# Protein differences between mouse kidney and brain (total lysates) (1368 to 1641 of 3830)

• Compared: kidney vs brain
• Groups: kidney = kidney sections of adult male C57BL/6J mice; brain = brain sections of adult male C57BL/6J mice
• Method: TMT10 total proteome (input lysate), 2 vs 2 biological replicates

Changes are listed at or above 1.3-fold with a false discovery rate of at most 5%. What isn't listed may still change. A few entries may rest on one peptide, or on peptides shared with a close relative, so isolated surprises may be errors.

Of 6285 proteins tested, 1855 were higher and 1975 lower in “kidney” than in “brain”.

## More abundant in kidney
• Acetyl-coenzyme A synthetase, cytoplasmic (Acss2) | 2.8-fold, 2/2 agree
• Large ribosomal subunit protein eL13 (Rpl13) | 2.8-fold, 2/2 agree
• Secretory carrier membrane protein 2 (Scamp2) | 2.8-fold, 2/2 agree
• MAGUK p55 subfamily member 7 (Mpp7) | 2.8-fold, 2/2 agree
• Ribosome-releasing factor 2, mitochondrial (Gfm2) | 2.8-fold, 2/2 agree
• Thrombomodulin (Thbd) | 2.8-fold, 2/2 agree
• Immunoglobulin kappa constant (Igkc) | 2.8-fold, 2/2 agree
• Trans-L-3-hydroxyproline dehydratase (L3hypdh) | 2.8-fold, 2/2 agree
• Large ribosomal subunit protein eL18 (Rpl18) | 2.8-fold, 2/2 agree
• Fidgetin (Fign) | 2.8-fold, 2/2 agree
• NK-tumor recognition protein (Nktr) | 2.8-fold, 2/2 agree
• KN motif and ankyrin repeat domain-containing protein 2 (Kank2) | 2.8-fold, 2/2 agree
• Folylpolyglutamate synthase, mitochondrial (Fpgs) | 2.8-fold, 2/2 agree
• Hepatocyte growth factor receptor (Met) | 2.8-fold, 2/2 agree
• Zinc binding alcohol dehydrogenase, domain containing 2 (Zadh2) | 2.8-fold, 2/2 agree
• Peroxisome assembly protein 26 (Pex26) | 2.8-fold, 2/2 agree
• PCTP-like protein (Stard10) | 2.8-fold, 2/2 agree
• Collagen alpha-1(XII) chain (Col12a1) | 2.8-fold, 2/2 agree
• Kelch domain-containing protein 7A (Klhdc7a) | 2.8-fold, 2/2 agree
• Liprin-beta-1 (Ppfibp1) | 2.8-fold, 2/2 agree
• Phospholipid phosphatase 1 (Plpp1) | 2.8-fold, 2/2 agree
• Actin-binding protein WASF2 (Wasf2) | 2.8-fold, 2/2 agree
• Ficolin-1 (Fcn1) | 2.8-fold, 2/2 agree
• Cis-retinol/androgen dehydrogenase type 3 (Rdh9) | 2.8-fold, 2/2 agree
• Lysophospholipase-like protein 1 (Lyplal1) | 2.8-fold, 2/2 agree
• Acyl-Coenzyme A dehydrogenase family, member 8 (Acad8) | 2.8-fold, 2/2 agree
• Serine/threonine-protein kinase Sgk2 (Sgk2) | 2.8-fold, 2/2 agree
• Cytochrome c oxidase assembly protein COX20, mitochondrial (Cox20) | 2.8-fold, 2/2 agree
• 3-hydroxyisobutyrate dehydrogenase, mitochondrial (Hibadh) | 2.8-fold, 2/2 agree
• Aspartate dehydrogenase domain-containing protein (Aspdh) | 2.7-fold, 2/2 agree
• Haloacid dehalogenase-like hydrolase domain-containing 5 (Hdhd5) | 2.7-fold, 2/2 agree
• Vesicle-associated membrane protein 5 (Vamp5) | 2.7-fold, 2/2 agree
• Zinc finger protein 37 (Zfp37) | 2.7-fold, 2/2 agree
• Neurobeachin-like protein 2 (Nbeal2) | 2.7-fold, 2/2 agree
• Oxidoreductase HTATIP2 (Htatip2) | 2.7-fold, 2/2 agree
• Fibrinogen beta chain (Fgb) | 2.7-fold, 2/2 agree
• Dihydroxyacetone phosphate acyltransferase (Gnpat) | 2.7-fold, 2/2 agree
• Adenosylhomocysteinase (Ahcy) | 2.7-fold, 2/2 agree
• Dehydrogenase/reductase SDR family member 11 (Dhrs11) | 2.7-fold, 2/2 agree
• 2-acylglycerol O-acyltransferase 2 (Mogat2) | 2.7-fold, 2/2 agree
• Large ribosomal subunit protein eL24 (Rpl24) | 2.7-fold, 2/2 agree
• Protein Tnxb (Tnxb) | 2.7-fold, 2/2 agree
• CD2-associated protein (Cd2ap) | 2.7-fold, 2/2 agree
• L-2-hydroxyglutarate dehydrogenase, mitochondrial (L2hgdh) | 2.7-fold, 2/2 agree
• Small ribosomal subunit protein uS5m (Mrps5) | 2.7-fold, 2/2 agree
• DENN domain-containing protein 1A (Dennd1a) | 2.7-fold, 2/2 agree
• ER lumen protein-retaining receptor 1 (Kdelr1) | 2.7-fold, 2/2 agree
• 1,5-anhydro-D-fructose reductase (Akr1e2) | 2.7-fold, 2/2 agree
• Platelet endothelial cell adhesion molecule (Pecam1) | 2.7-fold, 2/2 agree
• Cell adhesion molecule CEACAM1 (Ceacam1) | 2.7-fold, 2/2 agree
• Histone H2A (Hist2h2aa1) | 2.7-fold, 2/2 agree
• Nidogen-1 (Nid1) | 2.7-fold, 2/2 agree
• Aldo-keto reductase family 1 member B1 (Akr1b1) | 2.7-fold, 2/2 agree
• Transmembrane protein 53 (Tmem53) | 2.7-fold, 2/2 agree
• Carbonic anhydrase 5B, mitochondrial (Ca5b) | 2.7-fold, 2/2 agree
• Hemopexin (Hpx) | 2.7-fold, 2/2 agree
• Alpha-aminoadipic semialdehyde dehydrogenase (Aldh7a1) | 2.7-fold, 2/2 agree
• Arf-GAP with dual PH domain-containing protein 2 (Adap2) | 2.7-fold, 2/2 agree
• 2-oxoisovalerate dehydrogenase subunit beta, mitochondrial (Bckdhb) | 2.7-fold, 2/2 agree
• Putative sodium-coupled neutral amino acid transporter 10 (Slc38a10) | 2.7-fold, 2/2 agree
• Sulfite oxidase, mitochondrial (Suox) | 2.7-fold, 2/2 agree
• All-trans-retinol 13,14-reductase (Retsat) | 2.7-fold, 2/2 agree
• Radixin (Rdx) | 2.7-fold, 2/2 agree
• Phenylalanine--tRNA ligase, mitochondrial (Fars2) | 2.7-fold, 2/2 agree
• Serine hydrolase-like protein (Serhl) | 2.7-fold, 2/2 agree
• Sorting nexin-7 (Snx7) | 2.7-fold, 2/2 agree
• Large ribosomal subunit protein eL37 (Rpl37) | 2.7-fold, 2/2 agree
• Polypyrimidine tract-binding protein 3 (Ptbp3) | 2.7-fold, 2/2 agree
• Collectin-12 (Colec12) | 2.7-fold, 2/2 agree
• High mobility group protein B3 (Hmgb3) | 2.7-fold, 2/2 agree
• Ceruloplasmin (Cp) | 2.7-fold, 2/2 agree
• High mobility group nucleosome-binding domain-containing protein 5 (Hmgn5) | 2.7-fold, 2/2 agree
• Protein Ighv1-81 (Ighv1-81) | 2.7-fold, 2/2 agree
• DnaJ homolog subfamily C member 1 (Dnajc1) | 2.7-fold, 2/2 agree
• Albumin (Alb) | 2.7-fold, 2/2 agree
• Tensin-2 (Tns2) | 2.7-fold, 2/2 agree
• Carboxylic ester hydrolase (Ces2g) | 2.7-fold, 2/2 agree
• Signal peptide peptidase-like 2A (Sppl2a) | 2.7-fold, 2/2 agree
• Lysozyme e (Spaca5) | 2.7-fold, 2/2 agree
• Nectin-2 (Nectin2) | 2.7-fold, 2/2 agree
• 60S ribosomal protein L4 (Rpl4) | 2.7-fold, 2/2 agree
• Peptidase D (Pepd) | 2.7-fold, 2/2 agree
• Beta,beta-carotene 9',10'-oxygenase (Bco2) | 2.7-fold, 2/2 agree
• Lon protease homolog 2, peroxisomal (Lonp2) | 2.7-fold, 2/2 agree
• Arylacetamide deacetylase (Aadac) | 2.6-fold, 2/2 agree
• High affinity copper uptake protein 1 (Slc31a1) | 2.6-fold, 2/2 agree
• Glucosamine-6-phosphate deaminase 1 (Gnpda1) | 2.6-fold, 2/2 agree
• Desmin (Des) | 2.6-fold, 2/2 agree
• Prostaglandin reductase 1 (Ptgr1) | 2.6-fold, 2/2 agree
• Ribosomal protein L15 (E9QAZ2) | 2.6-fold, 2/2 agree
• Junctional adhesion molecule A (F11r) | 2.6-fold, 2/2 agree
• ATP-dependent RNA helicase DHX8 (Dhx8) | 2.6-fold, 2/2 agree
• N-acetylglucosamine-6-sulfatase (Gns) | 2.6-fold, 2/2 agree
• GRIP and coiled-coil domain-containing protein 1 (Gcc1) | 2.6-fold, 2/2 agree
• Cystathionine beta-synthase (Cbs) | 2.6-fold, 2/2 agree
• Integrator complex subunit 5 (Gm49416) | 2.6-fold, 2/2 agree
• Succinate dehydrogenase [ubiquinone] cytochrome b small subunit, mitochondrial (Sdhd) | 2.6-fold, 2/2 agree
• Transmembrane protein 150, isoform CRA_b (Tmem150a) | 2.6-fold, 2/2 agree
• Elongation factor 1-alpha 1 (Eef1a1) | 2.6-fold, 2/2 agree
• Microfibril-associated glycoprotein 4 (Mfap4) | 2.6-fold, 2/2 agree
• Agrin (Agrn) | 2.6-fold, 2/2 agree
• Protein Ighv1-31 (Ighv1-31) | 2.6-fold, 2/2 agree
• Lysosomal acid lipase/cholesteryl ester hydrolase (Lipa) | 2.6-fold, 2/2 agree
• Heparin cofactor 2 (Serpind1) | 2.6-fold, 2/2 agree
• Alpha-1,3-mannosyl-glycoprotein 2-beta-N-acetylglucosaminyltransferase (Mgat1) | 2.6-fold, 2/2 agree
• FH1/FH2 domain-containing protein 1 (Fhod1) | 2.6-fold, 2/2 agree
• Glutaryl-CoA dehydrogenase, mitochondrial (Gcdh) | 2.6-fold, 2/2 agree
• Peroxisomal membrane protein 11A (Pex11a) | 2.6-fold, 2/2 agree
• Parathymosin (Ptms) | 2.6-fold, 2/2 agree
• Protein transport protein Sec23B (Sec23b) | 2.6-fold, 2/2 agree
• Rab11 family-interacting protein 3 (Rab11fip3) | 2.6-fold, 2/2 agree
• Paxillin (Pxn) | 2.6-fold, 2/2 agree
• ATP-binding cassette, sub-family C (CFTR/MRP), member 1 (Abcc1) | 2.6-fold, 2/2 agree
• N-acetylgalactosamine kinase (Galk2) | 2.6-fold, 2/2 agree
• Lipolysis-stimulated lipoprotein receptor (Lsr) | 2.6-fold, 2/2 agree
• D3Z1N9 | 2.6-fold, 2/2 agree
• Coagulation factor XIII B chain (F13b) | 2.6-fold, 2/2 agree
• Protein PML (Pml) | 2.6-fold, 2/2 agree
• Serine hydroxymethyltransferase (Shmt1) | 2.6-fold, 2/2 agree
• MKI67 FHA domain-interacting nucleolar phosphoprotein (Nifk) | 2.6-fold, 2/2 agree
• Transmembrane protein 223 (Tmem223) | 2.6-fold, 2/2 agree
• Clathrin interactor 1 (Clint1) | 2.6-fold, 2/2 agree
• Malonyl-CoA decarboxylase, mitochondrial (Mlycd) | 2.6-fold, 2/2 agree
• Alpha-2-antiplasmin (Serpinf2) | 2.6-fold, 2/2 agree
• Bone marrow stromal antigen 2 (Bst2) | 2.6-fold, 2/2 agree
• Glutathione hydrolase 5 proenzyme (Ggt5) | 2.6-fold, 2/2 agree
• N-acetylated alpha-linked acidic dipeptidase 2, isoform CRA_a (Naalad2) | 2.6-fold, 2/2 agree
• Membrane progesterone receptor epsilon (Paqr9) | 2.6-fold, 2/2 agree
• Methylmalonic aciduria type A homolog, mitochondrial (Mmaa) | 2.6-fold, 2/2 agree
• D-beta-hydroxybutyrate dehydrogenase, mitochondrial (Bdh1) | 2.6-fold, 2/2 agree
• Ribokinase (Rbks) | 2.6-fold, 2/2 agree
• ATP-dependent Clp protease ATP-binding subunit clpX-like, mitochondrial (Clpx) | 2.6-fold, 2/2 agree
• Complement factor H (Cfh) | 2.6-fold, 2/2 agree
• Beta-galactosidase (Glb1) | 2.6-fold, 2/2 agree
• Nestin (Nes) | 2.6-fold, 2/2 agree
• Nucleoside diphosphate kinase (Gm20390) | 2.5-fold, 2/2 agree
• Transgelin (Tagln) | 2.5-fold, 2/2 agree

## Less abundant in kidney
• Contactin-associated protein-like 4 (Cntnap4) | 4-fold, 2/2 agree
• Solute carrier family 23 member 2 (Slc23a2) | 4-fold, 2/2 agree
• Mitogen-activated protein kinase 1 (Mapk1) | 4-fold, 2/2 agree
• Inactive phospholipase C-like protein 1 (Plcl1) | 4-fold, 2/2 agree
• Leucine-rich repeat and fibronectin type III domain-containing protein 1 (Lrfn1) | 4-fold, 2/2 agree
• Adenylate cyclase type 5 (Adcy5) | 4-fold, 2/2 agree
• Reticulon-3 (Rtn3) | 4-fold, 2/2 agree
• Heat shock 70 kDa protein 12A (Hspa12a) | 4-fold, 2/2 agree
• Zinc finger protein 292 (Zfp292) | 4-fold, 2/2 agree
• EGF-like repeat and discoidin I-like domain-containing protein 3 (Edil3) | 4-fold, 2/2 agree
• Gamma-aminobutyric acid receptor subunit beta-3 (Gabrb3) | 4-fold, 2/2 agree
• Disco-interacting protein 2 homolog B (Dip2b) | 4-fold, 2/2 agree
• Phosphatase and actin regulator 1 (Phactr1) | 4-fold, 2/2 agree
• Ryanodine receptor 2 (Ryr2) | 3.9-fold, 2/2 agree
• Ubiquitin carboxyl-terminal hydrolase 11 (Usp11) | 3.9-fold, 2/2 agree
• Secernin-1 (Scrn1) | 3.9-fold, 2/2 agree
• Glycogen phosphorylase, muscle form (Pygm) | 3.9-fold, 2/2 agree
• Multiple C2 and transmembrane domain-containing protein 1 (Mctp1) | 3.9-fold, 2/2 agree
• Osmosensitive cation channel TMEM63C (Tmem63c) | 3.9-fold, 2/2 agree
• Tripartite motif-containing protein 3 (Trim3) | 3.9-fold, 2/2 agree
• Brain-specific angiogenesis inhibitor 1-associated protein 2 (Baiap2) | 3.9-fold, 2/2 agree
• Serine incorporator 5 (Serinc5) | 3.9-fold, 2/2 agree
• Proton myo-inositol cotransporter (Slc2a13) | 3.9-fold, 2/2 agree
• Glutamate receptor ionotropic, delta-1 (Grid1) | 3.9-fold, 2/2 agree
• Delta-1-pyrroline-5-carboxylate synthase (Aldh18a1) | 3.9-fold, 2/2 agree
• LHFPL tetraspan subfamily member 4 protein (Lhfpl4) | 3.9-fold, 2/2 agree
• RAB9B, member RAS oncogene family (Rab9b) | 3.9-fold, 2/2 agree
• Protein Pcdh17 (Pcdh17) | 3.9-fold, 2/2 agree
• Ras-related protein Rab-2B (Rab2b) | 3.9-fold, 2/2 agree
• MAP/microtubule affinity-regulating kinase 4 (Mark4) | 3.9-fold, 2/2 agree
• Protein-tyrosine kinase 2-beta (Ptk2b) | 3.9-fold, 2/2 agree
• Wolframin (Wfs1) | 3.9-fold, 2/2 agree
• Ubiquitin carboxyl-terminal hydrolase 46 (Usp46) | 3.9-fold, 2/2 agree
• Tumor protein p63-regulated gene 1-like protein (Tprg1l) | 3.9-fold, 2/2 agree
• Adhesion G protein-coupled receptor B3 (Adgrb3) | 3.9-fold, 2/2 agree
• Peripherin (Prph) | 3.9-fold, 2/2 agree
• Myeloid leukemia factor 2 (Mlf2) | 3.9-fold, 2/2 agree
• Mitochondrial uncoupling protein 4 (Slc25a27) | 3.9-fold, 2/2 agree
• Protein sprouty homolog 2 (Spry2) | 3.9-fold, 2/2 agree
• Neural cell adhesion molecule L1 (L1cam) | 3.9-fold, 2/2 agree
• MAP7 domain-containing protein 1 (Map7d1) | 3.9-fold, 2/2 agree
• Protein unc-13 homolog C (Unc13c) | 3.8-fold, 2/2 agree
• Diacylglycerol kinase iota (Dgki) | 3.8-fold, 2/2 agree
• WD repeat-containing protein 37 (Wdr37) | 3.8-fold, 2/2 agree
• Thioredoxin-related transmembrane protein 4 (Tmx4) | 3.8-fold, 2/2 agree
• Diacylglycerol kinase theta (Dgkq) | 3.8-fold, 2/2 agree
• Voltage-dependent P/Q-type calcium channel subunit alpha-1A (Cacna1a) | 3.8-fold, 2/2 agree
• Major facilitator superfamily domain-containing protein 6 (Mfsd6) | 3.8-fold, 2/2 agree
• Katanin p80 WD40 repeat-containing subunit B1 (Katnb1) | 3.8-fold, 2/2 agree
• Obscurin-like protein 1 (Obsl1) | 3.8-fold, 2/2 agree
• Glutamate receptor ionotropic, NMDA 2A (Grin2a) | 3.8-fold, 2/2 agree
• Lysophosphatidylserine lipase ABHD12 (Abhd12) | 3.8-fold, 2/2 agree
• Phospholipid phosphatase-related protein type 3 (Plppr3) | 3.8-fold, 2/2 agree
• PC4 and SFRS1-interacting protein (Psip1) | 3.8-fold, 2/2 agree
• Integrin beta-8 (Itgb8) | 3.8-fold, 2/2 agree
• Cell adhesion molecule 1 (Cadm1) | 3.8-fold, 2/2 agree
• Band 4.1-like protein 3 (Epb41l3) | 3.8-fold, 2/2 agree
• Calcium/calmodulin-dependent protein kinase kinase 2 (Camkk2) | 3.8-fold, 2/2 agree
• Phospholipid phosphatase 3 (Plpp3) | 3.7-fold, 2/2 agree
• Gamma-aminobutyric acid type B receptor subunit 2 (Gabbr2) | 3.7-fold, 2/2 agree
• SH3 and PX domain-containing protein 2B (Sh3pxd2b) | 3.7-fold, 2/2 agree
• Phosphoinositide phospholipase C (Plcb4) | 3.7-fold, 2/2 agree
• Stathmin-4 (Stmn4) | 3.7-fold, 2/2 agree
• Importin subunit alpha-4 (Kpna3) | 3.7-fold, 2/2 agree
• Centrosomal protein of 170 kDa (Cep170) | 3.7-fold, 2/2 agree
• CXADR-like membrane protein (Clmp) | 3.7-fold, 2/2 agree
• Voltage-gated potassium channel KCNC3 (Kcnc3) | 3.7-fold, 2/2 agree
• Protein tyrosine phosphatase, receptor type, f polypeptide (PTPRF),-interacting protein (liprin), alpha 4 (Ppfia4) | 3.7-fold, 2/2 agree
• Transcription elongation factor A protein-like 3 (Tceal3) | 3.7-fold, 2/2 agree
• Calmodulin (Calm1) | 3.7-fold, 2/2 agree
• Guanine nucleotide-binding protein subunit beta-4 (Gnb4) | 3.7-fold, 2/2 agree
• Protein EFR3 homolog B (Efr3b) | 3.7-fold, 2/2 agree
• Serine/threonine-protein phosphatase 4 regulatory subunit 4 (Ppp4r4) | 3.7-fold, 2/2 agree
• 14-3-3 protein theta (Ywhaq) | 3.7-fold, 2/2 agree
• RING finger protein 214 (Rnf214) | 3.7-fold, 2/2 agree
• Anion exchange protein (Slc4a10) | 3.7-fold, 2/2 agree
• Microtubule-associated protein RP/EB family member 2 (Mapre2) | 3.7-fold, 2/2 agree
• Aldehyde dehydrogenase (Aldh3b1) | 3.7-fold, 2/2 agree
• Sideroflexin-5 (Sfxn5) | 3.7-fold, 2/2 agree
• Organic solute carrier 1 (Oscp1) | 3.7-fold, 2/2 agree
• Kin of IRRE-like protein 3 (Kirrel3) | 3.7-fold, 2/2 agree
• Glypican 1, isoform CRA_c (Gpc1) | 3.7-fold, 2/2 agree
• Caytaxin (Atcay) | 3.6-fold, 2/2 agree
• Chloride channel protein (Clcn6) | 3.6-fold, 2/2 agree
• G-protein coupled receptor family C group 5 member B (Gprc5b) | 3.6-fold, 2/2 agree
• RUN domain-containing protein 3A (Rundc3a) | 3.6-fold, 2/2 agree
• cAMP-dependent protein kinase type II-beta regulatory subunit (Prkar2b) | 3.6-fold, 2/2 agree
• Myotubularin-related protein 5 (Sbf1) | 3.6-fold, 2/2 agree
• Calcium uptake protein 3, mitochondrial (Micu3) | 3.6-fold, 2/2 agree
• Plexin-A1 (Plxna1) | 3.6-fold, 2/2 agree
• Mitochondrial adenyl nucleotide antiporter SLC25A25 (Slc25a25) | 3.6-fold, 2/2 agree
• Solute carrier family 7 member 14 (Slc7a14) | 3.6-fold, 2/2 agree
• Inositol polyphosphate-5-phosphatase A (Inpp5a) | 3.6-fold, 2/2 agree
• AP-2 complex subunit beta (Ap2b1) | 3.6-fold, 2/2 agree
• Calpain-5 (Capn5) | 3.6-fold, 2/2 agree
• Pleckstrin homology domain-containing family D member 1 (Plekhd1) | 3.6-fold, 2/2 agree
• Kelch repeat and BTB domain-containing protein 11 (Kbtbd11) | 3.6-fold, 2/2 agree
• Rho-associated protein kinase (Rock2) | 3.6-fold, 2/2 agree
• Cortactin-binding protein 2 (Cttnbp2) | 3.6-fold, 2/2 agree
• Mth938 domain-containing protein (Aamdc) | 3.6-fold, 2/2 agree
• RIMS-binding protein 2 (Rimbp2) | 3.6-fold, 2/2 agree
• Serine/threonine-protein kinase PAK 5 (Pak5) | 3.6-fold, 2/2 agree
• Plexin-B1 (Plxnb1) | 3.6-fold, 2/2 agree
• Cyclin-dependent kinase-like 5 (Cdkl5) | 3.5-fold, 2/2 agree
• Sprouty-related, EVH1 domain-containing protein 1 (Spred1) | 3.5-fold, 2/2 agree
• Polypyrimidine tract-binding protein 2 (Ptbp2) | 3.5-fold, 2/2 agree
• Calsyntenin-1 (Clstn1) | 3.5-fold, 2/2 agree
• Copine-7 (Cpne7) | 3.5-fold, 2/2 agree
• Membrane-associated phosphatidylinositol transfer protein 2 (Pitpnm2) | 3.5-fold, 2/2 agree
• Serine/threonine-protein phosphatase 2A 56 kDa regulatory subunit beta isoform (Ppp2r5b) | 3.5-fold, 2/2 agree
• Calcium channel voltage-dependent beta 2 subunit (Cacnb2) | 3.5-fold, 2/2 agree
• Exocyst complex component 6B (Exoc6b) | 3.5-fold, 2/2 agree
• Tubulin alpha-4A chain (Tuba4a) | 3.5-fold, 2/2 agree
• Protein FAM177A1 (Fam177a1) | 3.5-fold, 2/2 agree
• DNA segment, Chr 15, Wayne State University 169, expressed, isoform CRA_a (Arhgap39) | 3.5-fold, 2/2 agree
• Cysteine and glycine-rich protein 3 (Csrp3) | 3.5-fold, 2/2 agree
• PH domain leucine-rich repeat-containing protein phosphatase 1 (Phlpp1) | 3.5-fold, 2/2 agree
• Diacylglycerol kinase (Dgkz) | 3.5-fold, 2/2 agree
• Apolipoprotein D (Apod) | 3.5-fold, 2/2 agree
• Phosphoserine aminotransferase (Psat1) | 3.5-fold, 2/2 agree
• Protein phosphatase methylesterase 1 (Ppme1) | 3.5-fold, 2/2 agree
• Choline transporter-like protein 1 (Slc44a1) | 3.5-fold, 2/2 agree
• Serine/threonine-protein kinase 32C (Stk32c) | 3.5-fold, 2/2 agree
• Protein 6330403A02Rik (Stum) | 3.5-fold, 2/2 agree
• RAB23, member RAS oncogene family, isoform CRA_a (Rab23) | 3.5-fold, 2/2 agree
• Protein-serine/threonine kinase (Adrbk1) | 3.4-fold, 2/2 agree
• Anion exchange protein 3 (Slc4a3) | 3.4-fold, 2/2 agree
• UBX domain-containing protein 6 (Ubxn6) | 3.4-fold, 2/2 agree
• Protein Ahnak2 (Ahnak2) | 3.4-fold, 2/2 agree
• ATP-sensitive inward rectifier potassium channel 10 (Kcnj10) | 3.4-fold, 2/2 agree
• Tectonin beta-propeller repeat-containing protein 1 (Tecpr1) | 3.4-fold, 2/2 agree
• Intersectin-1 (Itsn1) | 3.4-fold, 2/2 agree
• Protein RUFY3 (Rufy3) | 3.4-fold, 2/2 agree
• Glycerophosphocholine phosphodiesterase GPCPD1 (Gpcpd1) | 3.4-fold, 2/2 agree
• Junctophilin-3 (Jph3) | 3.4-fold, 2/2 agree
• Cholinesterase (Bche) | 3.4-fold, 2/2 agree
• Actin-binding LIM protein 3 (Ablim3) | 3.4-fold, 2/2 agree